## Amine-containing metabolites in human serum from colorectal screening controls

Serum was collected from people who were found normal at colorectal cancer screening. The small-molecule fraction that passes a 3 kDa filter was labeled with DiLeu isobaric tags, which attach to primary and secondary amines, and measured by LC-MS against a pooled serum reference. The study used this approach to look for blood markers of colorectal adenomas, so these samples serve as its healthy baseline.

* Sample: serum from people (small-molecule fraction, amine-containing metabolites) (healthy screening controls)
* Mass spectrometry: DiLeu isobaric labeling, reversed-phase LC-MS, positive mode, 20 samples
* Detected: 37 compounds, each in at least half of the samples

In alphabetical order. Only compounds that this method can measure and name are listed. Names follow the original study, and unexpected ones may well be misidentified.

* 1-Methylhistidine
* 5-Hydroxytryptophan
* Alanine
* Aminoadipic acid
* Arginine
* Asparagine
* Citrulline
* Creatine or 3-Guanidinopropionic acid
* Creatinine
* Cystine
* Fructosyl-lysine
* Fructosyl-phenylalanine
* gamma-Glutamyltyrosine
* Glutamic acid
* Glutamine
* Glutamyl-Leucine
* Histidine
* Isoleucine
* Kynurenine
* Leucine
* LPE 0:0/15:0
* LPE 16:0
* Lysine
* Methionine
* N-(1-Deoxy-1-fructosyl)tyrosine
* Nitrotyrosine
* Norophthalmic acid
* Ornithine
* Phenylalanine
* Phenylalanyl-Glutamic acid
* Phenylalanyl-Serine
* Phenylalanylphenylalanine
* Proline
* Threonine
* Tryptophan
* Tyrosine
* Valine

Most entries are free amino acids and related amines such as ornithine, citrulline and kynurenine. The list also includes short dipeptides, glycation products such as fructosyl-lysine and fructosyl-phenylalanine, and two lysophosphatidylethanolamines, which carry a free amine on their head group. The tags capture only amine-bearing compounds, and many names rest on accurate mass alone, so some identities, including creatine versus 3-guanidinopropionic acid, are tentative.